**Bacteroides thetaiotaomicron Putative alanyl dipeptidyl peptidase (BT_1838)**

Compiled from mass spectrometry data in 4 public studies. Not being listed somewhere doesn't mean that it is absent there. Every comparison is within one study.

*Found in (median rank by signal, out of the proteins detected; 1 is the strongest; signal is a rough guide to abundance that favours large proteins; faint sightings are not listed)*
- cultured cells; no. 820 of 1700 (2 studies, 640 to 990)
- cultured cells (Bacteroides thetaiotaomicron with Agathobacter rectalis); no. 1100 of 2000 (1 study)

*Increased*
- egg-white protein vs glucose as sole carbon source — Bacteroides thetaiotaomicron VPI-5482 cultures in minimal medium — 3.7x (n=3)
- mucin vs glucose as sole carbon source — Bacteroides thetaiotaomicron VPI-5482 cultures in minimal medium — 5.1x (n=3)
- soy protein vs glucose as sole carbon source — Bacteroides thetaiotaomicron VPI-5482 cultures in minimal medium — 2.8x (n=3)
- egg-white protein vs yeast protein as sole carbon source — Bacteroides thetaiotaomicron VPI-5482 cultures in minimal medium — 2.3x (n=4)
- rokA (glucokinase) deletion vs wild type — whole cells of Bacteroides thetaiotaomicron VPI-5482 — 1.7x (n=5)
- rokA deletion in ppGpp0 background vs ppGpp0 alone — whole cells of Bacteroides thetaiotaomicron VPI-5482 — 1.5x (n=6)

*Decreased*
- BT1221 (G6PDH) deletion vs wild type — whole cells of Bacteroides thetaiotaomicron VPI-5482 — 2.2x (n=6)